== gcvH1 (Glycine cleavage system H protein 1) in Pseudomonas putida [Q88P64] ==

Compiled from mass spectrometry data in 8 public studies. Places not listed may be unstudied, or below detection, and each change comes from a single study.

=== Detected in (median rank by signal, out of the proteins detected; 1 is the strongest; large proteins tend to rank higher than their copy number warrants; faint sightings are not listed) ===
cultured cells — rank 1000 of 2100 (6 studies, 440 to 1300)

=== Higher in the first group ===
Pseudomonas putida KT2440 cells in early exponential growth | 0.2 mM NaF vs no NaF in crcB deletion | 1.7-fold (n=3)

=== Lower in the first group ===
engineered Pseudomonas putida KT2440 strain grown in M9 minimal medium | L-malate added to D-alanine vs D-alanine alone | 1.6-fold (n=3)
Pseudomonas putida KT2440 strain HGL0496 cultured in M9 glucose medium | isoprenol vs no isoprenol | quantified only in 0496 no isoprenol (n=3)
Pseudomonas putida KT2440 strain HGL0500 cultured in M9 glucose medium | isoprenol vs no isoprenol | 2.2-fold (n=3)
cells of engineered Pseudomonas putida KT2440 strains | evolved strain LSM1 vs parental strain JE3692, both in high sugar mixture medium | 2.6-fold (n=4)
Pseudomonas putida KT2440 isoprenol-producing CRISPRi strains | CRISPRi of PP_0812, PP_4189 vs control strain | 2.7-fold (n=3)
Pseudomonas putida KT2440 isoprenol-producing CRISPRi strains | CRISPRi of PP_0813, PP_0814, PP_1769 vs control strain | 3.4-fold (n=3)
Pseudomonas putida KT2440 CRISPRi strains engineered for isoprenol production | CRISPRi PP_0368+PP_0751+PP_0812+PP_0815 vs control strain | 2.2-fold (n=3)
Pseudomonas putida KT2440 CRISPRi strains engineered for isoprenol production | CRISPRi PP_0368+PP_0812+PP_0813+PP_0815 vs control strain | 2.8-fold (n=3)
Pseudomonas putida KT2440 CRISPRi strains engineered for isoprenol production | CRISPRi PP_0368+PP_0812+PP_0815+PP_2136 vs control strain | 2.2-fold (n=3)
Pseudomonas putida KT2440 CRISPRi strains engineered for isoprenol production | CRISPRi PP_0751+PP_4191 vs control strain | 2.5-fold (n=3)
Pseudomonas putida KT2440 CRISPRi strains engineered for isoprenol production | CRISPRi PP_0813+PP_0814+PP_0815 vs control strain | 1.8-fold (n=3)
Pseudomonas putida KT2440 cells | 50 uM PQQ vs DMSO, start-phase culture | 2.1-fold (n=4)